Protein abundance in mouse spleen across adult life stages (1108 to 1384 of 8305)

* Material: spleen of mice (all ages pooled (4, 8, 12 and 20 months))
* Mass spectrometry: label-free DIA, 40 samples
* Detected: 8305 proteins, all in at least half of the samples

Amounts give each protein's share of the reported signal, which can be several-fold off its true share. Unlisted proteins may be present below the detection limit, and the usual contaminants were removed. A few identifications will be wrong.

| rank | gene | protein name | amount (ppm) |
| --- | --- | --- | --- |
| 1108 | Spta1 | Spectrin alpha chain, erythrocytic 1 | 100 |
| 1109 | Tial1 | Nucleolysin TIAR | 100 |
| 1110 | Calu | Calumenin | 100 |
| 1111 | S100a10 | Protein S100-A10 | 100 |
| 1112 | Rab8a | Ras-related protein Rab-8A | 100 |
| 1113 | Hars1 | Histidine--tRNA ligase, cytoplasmic | 100 |
| 1114 | Srsf5 | Serine/arginine-rich splicing factor 5 | 100 |
| 1115 | Spcs3 | Signal peptidase complex subunit 3 | 100 |
| 1116 | Lsm8 | U6 snRNA-associated Sm-like protein LSm8 | 100 |
| 1117 | Rer1 | Protein RER1 | 100 |
| 1118 | Rbmxl1 | RNA binding motif protein, X-linked-like-1 | 100 |
| 1119 | Comt | Catechol O-methyltransferase | 100 |
| 1120 | Arap1 | Arf-GAP with Rho-GAP domain, ANK repeat and PH domain-containing protein 1 | 100 |
| 1121 | Hsd17b12 | Very-long-chain 3-oxoacyl-CoA reductase | 100 |
| 1122 | Psmd1 | 26S proteasome non-ATPase regulatory subunit 1 | 100 |
| 1123 | Uqcrb | Cytochrome b-c1 complex subunit 7 | 100 |
| 1124 | Ivd | Isovaleryl-CoA dehydrogenase, mitochondrial | 100 |
| 1125 | Uba2 | SUMO-activating enzyme subunit 2 | 100 |
| 1126 | Igkv8-27 | Immunoglobulin kappa chain variable 8-27 | 100 |
| 1127 | Cpt2 | Carnitine O-palmitoyltransferase 2, mitochondrial | 100 |
| 1128 | Ctsg | Cathepsin G | 100 |
| 1129 | Caprin1 | Caprin-1 | 99 |
| 1130 | Aif1 | Allograft inflammatory factor 1 | 99 |
| 1131 | Mrto4 | mRNA turnover protein 4 homolog | 99 |
| 1132 | Tap1 | Antigen peptide transporter 1 | 99 |
| 1133 | Ppp1cb | Serine/threonine-protein phosphatase PP1-beta catalytic subunit | 99 |
| 1134 | Sfxn1 | Sideroflexin-1 | 99 |
| 1135 | Qars1 | Glutamine--tRNA ligase | 99 |
| 1136 | Abcb9 | ABC-type oligopeptide transporter ABCB9 | 99 |
| 1137 | Uqcrh | Cytochrome b-c1 complex subunit 6, mitochondrial | 99 |
| 1138 | H2-Eb1 | H-2 class II histocompatibility antigen, E-B beta chain | 99 |
| 1139 | Ola1 | Obg-like ATPase 1 | 99 |
| 1140 | Tmx1 | Thioredoxin-related transmembrane protein 1 | 99 |
| 1141 | Mta2 | Metastasis-associated protein MTA2 | 98 |
| 1142 | Psmd8 | 26S proteasome non-ATPase regulatory subunit 8 | 98 |
| 1143 | Trap1 | Heat shock protein 75 kDa, mitochondrial | 98 |
| 1144 | Me2 | NAD-dependent malic enzyme, mitochondrial | 98 |
| 1145 | Mthfd1l | Monofunctional C1-tetrahydrofolate synthase, mitochondrial | 98 |
| 1146 | Safb2 | Scaffold attachment factor B2 | 98 |
| 1147 | Cdc5l | Cell division cycle 5-like protein | 98 |
| 1148 | Erap1 | Endoplasmic reticulum aminopeptidase 1 | 98 |
| 1149 | Smc1a | Structural maintenance of chromosomes protein 1A | 98 |
| 1150 | Mfap4 | Microfibril-associated glycoprotein 4 | 98 |
| 1151 | Gp9 | Platelet glycoprotein IX | 98 |
| 1152 | Psmd13 | 26S proteasome non-ATPase regulatory subunit 13 | 98 |
| 1153 | Fmnl1 | Formin-like protein 1 | 98 |
| 1154 | Psmd12 | 26S proteasome non-ATPase regulatory subunit 12 | 98 |
| 1155 | Snrnp200 | U5 small nuclear ribonucleoprotein 200 kDa helicase | 98 |
| 1156 | Ndufc2 | NADH dehydrogenase [ubiquinone] 1 subunit C2 | 98 |
| 1157 | Dynlrb1 | Dynein light chain roadblock-type 1 | 97 |
| 1158 | Acadm | Medium-chain specific acyl-CoA dehydrogenase, mitochondrial | 97 |
| 1159 | Dpysl3 | Dihydropyrimidinase-related protein 3 | 97 |
| 1160 | Bzw1 | eIF5-mimic protein 2 | 97 |
| 1161 | Arhgef6 | Rho guanine nucleotide exchange factor 6 | 97 |
| 1162 | Ap2a2 | AP-2 complex subunit alpha-2 | 97 |
| 1163 | Serpinb6b | NK13 | 97 |
| 1164 | Psmc6 | 26S proteasome regulatory subunit 10B | 97 |
| 1165 | Ddb1 | DNA damage-binding protein 1 | 97 |
| 1166 | Eif3k | Eukaryotic translation initiation factor 3 subunit K | 97 |
| 1167 | Elmo1 | Engulfment and cell motility protein 1 | 96 |
| 1168 | Ndufv1 | NADH dehydrogenase [ubiquinone] flavoprotein 1, mitochondrial | 96 |
| 1169 | Mri1 | Methylthioribose-1-phosphate isomerase | 96 |
| 1170 | Ddx1 | ATP-dependent RNA helicase DDX1 | 96 |
| 1171 | Cd79a | B-cell antigen receptor complex-associated protein alpha chain | 96 |
| 1172 | Snx3 | Sorting nexin-3 | 96 |
| 1173 | Ca3 | Carbonic anhydrase 3 | 95 |
| 1174 | Fkbp3 | Peptidyl-prolyl cis-trans isomerase FKBP3 | 95 |
| 1175 | Mrc1 | Macrophage mannose receptor 1 | 95 |
| 1176 | Prxl2b | Prostamide/prostaglandin F synthase | 95 |
| 1177 | Vapa | Vesicle-associated membrane protein-associated protein A | 95 |
| 1178 | Myl12a | Myosin, light chain 12A, regulatory, non-sarcomeric | 95 |
| 1179 | Ces2g | Carboxylic ester hydrolase | 95 |
| 1180 | Stat3 | Signal transducer and activator of transcription 3 | 95 |
| 1181 | Adss1 | Adenylosuccinate synthetase isozyme 1 | 95 |
| 1182 | Ppid | Peptidyl-prolyl cis-trans isomerase D | 95 |
| 1183 | Numa1 | Nuclear mitotic apparatus protein 1 | 95 |
| 1184 | Psmd6 | 26S proteasome non-ATPase regulatory subunit 6 | 95 |
| 1185 | Ndufs2 | NADH dehydrogenase [ubiquinone] iron-sulfur protein 2, mitochondrial | 95 |
| 1186 | Get3 | ATPase GET3 | 95 |
| 1187 | Oxsr1 | Serine/threonine-protein kinase OSR1 | 94 |
| 1188 | Psmd14 | 26S proteasome non-ATPase regulatory subunit 14 | 94 |
| 1189 | Cdipt | CDP-diacylglycerol--inositol 3-phosphatidyltransferase | 94 |
| 1190 | Gstt1 | Glutathione S-transferase theta-1 | 94 |
| 1191 | Sp110 | Sp110 nuclear body protein | 94 |
| 1192 | Gnpda1 | Glucosamine-6-phosphate deaminase 1 | 94 |
| 1193 | Septin6 | Septin-6 | 94 |
| 1194 | Bclaf1 | Bcl-2-associated transcription factor 1 | 94 |
| 1195 | Srp9 | Signal recognition particle 9 kDa protein | 94 |
| 1196 | Dock2 | Dedicator of cytokinesis protein 2 | 94 |
| 1197 | Ddx6 | Probable ATP-dependent RNA helicase DDX6 | 94 |
| 1198 | Dkc1 | H/ACA ribonucleoprotein complex subunit DKC1 | 94 |
| 1199 | Gyg1 | Glycogenin-1 | 93 |
| 1200 | Tm9sf2 | Transmembrane 9 superfamily member 2 | 93 |
| 1201 | Vwf | von Willebrand factor | 93 |
| 1202 | Psmd9 | 26S proteasome non-ATPase regulatory subunit 9 | 93 |
| 1203 | Ebp | 3-beta-hydroxysteroid-Delta(8),Delta(7)-isomerase | 93 |
| 1204 | Nfkb1 | Nuclear factor NF-kappa-B p105 subunit | 93 |
| 1205 | Epb41 | Protein 4.1 | 93 |
| 1206 | Preb | Guanine nucleotide-exchange factor SEC12 | 93 |
| 1207 | Mybbp1a | Myb-binding protein 1A | 93 |
| 1208 | Sec11a | Signal peptidase complex catalytic subunit SEC11A | 93 |
| 1209 | Ipo5 | Importin-5 | 93 |
| 1210 | Gmfb | Glia maturation factor beta | 93 |
| 1211 | Xpo1 | Exportin-1 | 93 |
| 1212 | Myg1 | MYG1 exonuclease | 93 |
| 1213 | Psmc4 | 26S proteasome regulatory subunit 6B | 92 |
| 1214 | Tpd52 | Tumor protein D52 | 92 |
| 1215 | Cope | Coatomer subunit epsilon | 92 |
| 1216 | Cbx1 | Chromobox protein homolog 1 | 92 |
| 1217 | Inpp5d | Phosphatidylinositol 3,4,5-trisphosphate 5-phosphatase 1 | 92 |
| 1218 | Ndufv2 | NADH dehydrogenase [ubiquinone] flavoprotein 2, mitochondrial | 91 |
| 1219 | Ap1b1 | AP-1 complex subunit beta-1 | 91 |
| 1220 | Pdlim5 | PDZ and LIM domain protein 5 | 91 |
| 1221 | Eml4 | Echinoderm microtubule-associated protein-like 4 | 91 |
| 1222 | Twf1 | Twinfilin-1 | 91 |
| 1223 | Hck | Tyrosine-protein kinase HCK | 91 |
| 1224 | Cybc1 | Cytochrome b-245 chaperone 1 | 91 |
| 1225 | Dnajb11 | DnaJ homolog subfamily B member 11 | 91 |
| 1226 | Eif3i | Eukaryotic translation initiation factor 3 subunit I | 91 |
| 1227 | Acaa1a | 3-ketoacyl-CoA thiolase A, peroxisomal | 91 |
| 1228 | Psmb7 | Proteasome subunit beta type-7 | 90 |
| 1229 | Slc25a12 | Electrogenic aspartate/glutamate antiporter SLC25A12, mitochondrial | 90 |
| 1230 | Arhgap45 | Rho GTPase-activating protein 45 | 90 |
| 1231 | Ap3b1 | AP-3 complex subunit beta-1 | 90 |
| 1232 | Pdcd4 | Programmed cell death protein 4 | 90 |
| 1233 | Pycr2 | Pyrroline-5-carboxylate reductase 2 | 90 |
| 1234 | Gar1 | H/ACA ribonucleoprotein complex subunit 1 | 90 |
| 1235 | Snrpd1 | Small nuclear ribonucleoprotein Sm D1 | 90 |
| 1236 | Frg1 | Protein FRG1 | 90 |
| 1237 | Pdap1 | 28 kDa heat- and acid-stable phosphoprotein | 90 |
| 1238 | Igkv4-55 | Immunoglobulin kappa variable 4-55 | 90 |
| 1239 | Atp6v0d1 | V-type proton ATPase subunit d 1 | 90 |
| 1240 | Mtarc2 | Mitochondrial amidoxime reducing component 2 | 89 |
| 1241 | Rdx | Radixin | 89 |
| 1242 | Rap1a | Ras-related protein Rap-1A | 89 |
| 1243 | H2-DMa | Class II histocompatibility antigen, M alpha chain | 89 |
| 1244 | Cyfip2 | Cytoplasmic FMR1-interacting protein 2 | 89 |
| 1245 | Acp2 | Lysosomal acid phosphatase | 89 |
| 1246 | Thumpd1 | THUMP domain-containing protein 1 | 89 |
| 1247 | Hmgb3 | High mobility group protein B3 | 89 |
| 1248 | Cad | Multifunctional protein CAD | 88 |
| 1249 | Ppp3ca | Protein phosphatase 3 catalytic subunit alpha | 88 |
| 1250 | Aars1 | Alanine--tRNA ligase, cytoplasmic | 88 |
| 1251 | Rars1 | Arginine--tRNA ligase, cytoplasmic | 88 |
| 1252 | Mdp1 | Magnesium-dependent phosphatase 1 | 88 |
| 1253 | Cfh | Complement factor H | 88 |
| 1254 | Myo1g | Unconventional myosin-Ig | 88 |
| 1255 | Top2b | DNA topoisomerase 2-beta | 88 |
| 1256 | Dpp3 | Dipeptidyl peptidase 3 | 88 |
| 1257 | Mlec | Malectin | 88 |
| 1258 | Acsl3 | Fatty acid CoA ligase Acsl3 | 88 |
| 1259 | Nudc | Nuclear migration protein nudC | 87 |
| 1260 | Ctse | Cathepsin E | 87 |
| 1261 | Hdlbp | Vigilin | 87 |
| 1262 | Ighv10-1 | Immunoglobulin heavy variable 10-1 | 87 |
| 1263 | Psmd7 | 26S proteasome non-ATPase regulatory subunit 7 | 87 |
| 1264 | Cp | Ceruloplasmin | 87 |
| 1265 | Ssrp1 | FACT complex subunit SSRP1 | 87 |
| 1266 | Efhd2 | EF-hand domain-containing protein D2 | 87 |
| 1267 | Lamtor2 | Ragulator complex protein LAMTOR2 | 87 |
| 1268 | Psmd3 | 26S proteasome non-ATPase regulatory subunit 3 | 87 |
| 1269 | Clu | Clusterin | 87 |
| 1270 | Sephs1 | Selenide, water dikinase 1 | 86 |
| 1271 | Serpina1b | Alpha-1-antitrypsin 1-2 | 86 |
| 1272 | Dhrs11 | Dehydrogenase/reductase SDR family member 11 | 86 |
| 1273 | Scarb2 | Lysosome membrane protein 2 | 86 |
| 1274 | Plekho2 | Pleckstrin homology domain-containing family O member 2 | 86 |
| 1275 | Pfas | Phosphoribosylformylglycinamidine synthase | 86 |
| 1276 | Vav1 | Proto-oncogene vav | 86 |
| 1277 | Hm13 | Signal peptide peptidase | 86 |
| 1278 | Impdh1 | Inosine-5'-monophosphate dehydrogenase 1 | 86 |
| 1279 | Ppp2r2a | Serine/threonine-protein phosphatase 2A 55 kDa regulatory subunit B alpha isoform | 86 |
| 1280 | Ilf3 | Interleukin enhancer-binding factor 3 | 86 |
| 1281 | Snrpc | U1 small nuclear ribonucleoprotein C | 86 |
| 1282 | Arl6ip1 | ADP-ribosylation factor-like protein 6-interacting protein 1 | 85 |
| 1283 | Dnajc8 | DnaJ homolog subfamily C member 8 | 85 |
| 1284 | Gspt1 | Eukaryotic peptide chain release factor GTP-binding subunit ERF3A | 85 |
| 1285 | Frk | Tyrosine-protein kinase FRK | 85 |
| 1286 | Tpp2 | Tripeptidyl-peptidase 2 | 85 |
| 1287 | Vrk1 | Serine/threonine-protein kinase VRK1 | 85 |
| 1288 | Sun2 | SUN domain-containing protein 2 | 85 |
| 1289 | Glrx | Glutaredoxin-1 | 85 |
| 1290 | Atp6v1g1 | V-type proton ATPase subunit G 1 | 85 |
| 1291 | Ptgs1 | Prostaglandin G/H synthase 1 | 85 |
| 1292 | Tfrc | Transferrin receptor protein 1 | 85 |
| 1293 | Srrm2 | Serine/arginine repetitive matrix protein 2 | 84 |
| 1294 | Ssbp1 | Single-stranded DNA-binding protein, mitochondrial | 84 |
| 1295 | Cacybp | Calcyclin-binding protein | 84 |
| 1296 | Srrt | Serrate RNA effector molecule homolog | 84 |
| 1297 | Ubl5 | Ubiquitin-like protein 5 | 84 |
| 1298 | Gmppb | Mannose-1-phosphate guanylyltransferase catalytic subunit beta | 84 |
| 1299 | Snap23 | Synaptosomal-associated protein 23 | 84 |
| 1300 | Tor1aip1 | Torsin-1A-interacting protein 1 | 84 |
| 1301 | Copz1 | Coatomer subunit zeta-1 | 84 |
| 1302 | Sf3b1 | Splicing factor 3B subunit 1 | 84 |
| 1303 | Hspg2 | Basement membrane-specific heparan sulfate proteoglycan core protein | 84 |
| 1304 | Top1 | DNA topoisomerase 1 | 84 |
| 1305 | Kng1 | Kininogen-1 | 84 |
| 1306 | Alox12 | Polyunsaturated fatty acid lipoxygenase ALOX12 | 83 |
| 1307 | Tnpo1 | Transportin-1 | 83 |
| 1308 | H2bc21/H2bc26/H2bu2 | Histone H2B type 2-E | 83 |
| 1309 | Vcam1 | Vascular cell adhesion protein 1 | 83 |
| 1310 | Hsd17b4 | Peroxisomal multifunctional enzyme type 2 | 83 |
| 1311 | Pip4k2a | Phosphatidylinositol 5-phosphate 4-kinase type-2 alpha | 83 |
| 1312 | Fech | Ferrochelatase, mitochondrial | 83 |
| 1313 | Urod | Uroporphyrinogen decarboxylase | 83 |
| 1314 | Akr7a2 | Aflatoxin B1 aldehyde reductase member 2 | 83 |
| 1315 | Tnxb | Tenascin XB | 83 |
| 1316 | Psmb6 | Proteasome subunit beta type-6 | 83 |
| 1317 | Ighd | Immunoglobulin heavy constant delta | 83 |
| 1318 | Cnn3 | Calponin-3 | 83 |
| 1319 | Gbp9 | Guanylate-binding protein 9 | 83 |
| 1320 | Plac8 | Placenta-specific gene 8 protein | 83 |
| 1321 | Eprs1 | Bifunctional glutamate/proline--tRNA ligase | 83 |
| 1322 | Adprh | ADP-ribosylhydrolase ARH1 | 82 |
| 1323 | Wdfy4 | WD repeat- and FYVE domain-containing protein 4 | 82 |
| 1324 | Ndufs8 | NADH dehydrogenase [ubiquinone] iron-sulfur protein 8, mitochondrial | 82 |
| 1325 | Cnpy2 | Protein canopy homolog 2 | 82 |
| 1326 | Arhgap17 | Rho GTPase-activating protein 17 | 82 |
| 1327 | Ubxn1 | UBX domain-containing protein 1 | 82 |
| 1328 | Ak3 | GTP:AMP phosphotransferase AK3, mitochondrial | 82 |
| 1329 | Pgrmc2 | Membrane-associated progesterone receptor component 2 | 82 |
| 1330 | Tmem14c | Transmembrane protein 14C | 82 |
| 1331 | Actbl2 | Beta-actin-like protein 2 | 82 |
| 1332 | Nop9 | Nucleolar protein 9 | 82 |
| 1333 | Sf3a1 | Splicing factor 3A subunit 1 | 82 |
| 1334 | Dr1 | Protein Dr1 | 81 |
| 1335 | Hmgcl | Hydroxymethylglutaryl-CoA lyase, mitochondrial | 81 |
| 1336 | Ilf2 | Interleukin enhancer-binding factor 2 | 81 |
| 1337 | Alox5ap | Arachidonate 5-lipoxygenase-activating protein | 81 |
| 1338 | Smarcc2 | SWI/SNF complex subunit SMARCC2 | 81 |
| 1339 | Cops2 | COP9 signalosome complex subunit 2 | 81 |
| 1340 | Mavs | Mitochondrial antiviral-signaling protein | 81 |
| 1341 | Nudt5 | ADP-sugar pyrophosphatase | 81 |
| 1342 | Pspc1 | Paraspeckle component 1 | 81 |
| 1343 | Tcof1 | Treacle protein | 81 |
| 1344 | Phf5a | PHD finger-like domain-containing protein 5A | 81 |
| 1345 | Ralb | Ras-related protein Ral-B | 81 |
| 1346 | Tns1 | Tensin 1 | 81 |
| 1347 | Prkag1 | 5'-AMP-activated protein kinase subunit gamma-1 | 81 |
| 1348 | Sirpa | Tyrosine-protein phosphatase non-receptor type substrate 1 | 80 |
| 1349 | Card19 | Caspase recruitment domain-containing protein 19 | 80 |
| 1350 | Csnk2a1 | Casein kinase II subunit alpha | 80 |
| 1351 | Mcm2 | DNA replication licensing factor MCM2 | 80 |
| 1352 | Pgm1 | Phosphoglucomutase-1 | 80 |
| 1353 | Baz1b | Tyrosine-protein kinase BAZ1B | 80 |
| 1354 | Tmed5 | Transmembrane emp24 domain-containing protein 5 | 80 |
| 1355 | Basp1 | Brain acid soluble protein 1 | 80 |
| 1356 | Cdk1 | Cyclin-dependent kinase 1 | 80 |
| 1357 | Smarca5 | SWI/SNF-related matrix-associated actin-dependent regulator of chromatin subfamily A member 5 | 80 |
| 1358 | Ublcp1 | Ubiquitin-like domain-containing CTD phosphatase 1 | 80 |
| 1359 | Necap2 | Adaptin ear-binding coat-associated protein 2 | 80 |
| 1360 | Add1 | Alpha-adducin | 80 |
| 1361 | Por | NADPH--cytochrome P450 reductase | 80 |
| 1362 | Safb | Scaffold attachment factor B1 | 79 |
| 1363 | Supt16 | FACT complex subunit | 79 |
| 1364 | Gfus | GDP-L-fucose synthase | 79 |
| 1365 | Vamp3 | Vesicle-associated membrane protein 3 | 79 |
| 1366 | Tfg | TFG protein | 79 |
| 1367 | Psmf1 | Proteasome inhibitor PI31 subunit | 79 |
| 1368 | Ubqln2 | Ubiquilin-2 | 79 |
| 1369 | Cbr3 | Carbonyl reductase [NADPH] 3 | 79 |
| 1370 | Sgpl1 | Sphingosine-1-phosphate lyase 1 | 79 |
| 1371 | Eif3d | Eukaryotic translation initiation factor 3 subunit D | 79 |
| 1372 | Cyfip1 | Cytoplasmic FMR1-interacting protein 1 | 79 |
| 1373 | Sdf2l1 | Stromal cell-derived factor 2-like protein 1 | 79 |
| 1374 | Ppil1 | Peptidyl-prolyl cis-trans isomerase-like 1 | 79 |
| 1375 | Tbcb | Tubulin-folding cofactor B | 78 |
| 1376 | Aifm1 | Apoptosis-inducing factor 1, mitochondrial | 78 |
| 1377 | Camk2d | Calcium/calmodulin-dependent protein kinase type II subunit delta | 78 |
| 1378 | Ndufa1 | NADH dehydrogenase [ubiquinone] 1 alpha subcomplex subunit 1 | 78 |
| 1379 | Snca | Alpha-synuclein | 78 |
| 1380 | Ltbp1 | Latent-transforming growth factor beta-binding protein 1 | 78 |
| 1381 | Rprd1b | Regulation of nuclear pre-mRNA domain-containing protein 1B | 78 |
| 1382 | Pacsin2 | Protein kinase C and casein kinase substrate in neurons protein 2 | 78 |
| 1383 | Mpc2 | Mitochondrial pyruvate carrier 2 | 78 |
| 1384 | Tspo | Translocator protein | 78 |